## Pkmyt1 (Membrane-associated tyrosine- and threonine-specific cdc2-inhibitory kinase) in Mus musculus

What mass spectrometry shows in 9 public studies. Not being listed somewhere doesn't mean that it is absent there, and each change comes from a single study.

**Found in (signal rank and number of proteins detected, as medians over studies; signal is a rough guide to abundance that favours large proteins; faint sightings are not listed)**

  NIH-3T3 cells  rank 2600 of 5700 (1 study)
  round spermatids  rank 3400 of 7000 (1 study)
  late 1-cell embryo  rank 3400 of 5200 (2 studies, 3300 to 3500)
  bone marrow inflammatory monocytes  rank 3900 of 6700 (1 study)

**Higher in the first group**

  anti-IgM + anti-CD40 + IL-4 (40 h) vs naive [B cells purified from lymph nodes of adult C57BL/6 mice]: quantified only in IgM + CD40 + IL-4 (n=3)
  anti-IgM + IL-4 (40 h) vs naive [B cells purified from lymph nodes of adult C57BL/6 mice]: quantified only in IgM + IL-4 (n=3)
  late G1 (high phospho-Rb) vs G0/early G1 (low phospho-Rb) [activated OT-1 CD8 T cells expanded in culture from mouse lymph nodes, fixed and sorted by cell cycle phase]: 1.8-fold (n=3)
  early pachytene vs zygotene spermatocytes [sorted male germ cells from mouse testis]: 2.3-fold (n=3)

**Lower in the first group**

  TLR9 ligand added vs none, in wild-type B cells stimulated with anti-IgM and anti-CD40 [splenic CD23+ B cells from mice, purified and stimulated in vitro]: 1.7-fold (n=4)
  TLR9 ligand added vs none, in Rock1 knockout B cells stimulated with anti-IgM and anti-CD40 [splenic CD23+ B cells from mice, purified and stimulated in vitro]: 2.1-fold (n=4)
  osmotic stress (sucrose 450 mosm/L, 24 h) vs control medium, both Bpgm knockdown [mouse embryonic fibroblast (MEF) cells]: 1.9-fold (n=5)
  round spermatids vs late diplotene spermatocytes [sorted male germ cells from mouse testis]: 2-fold (n=3)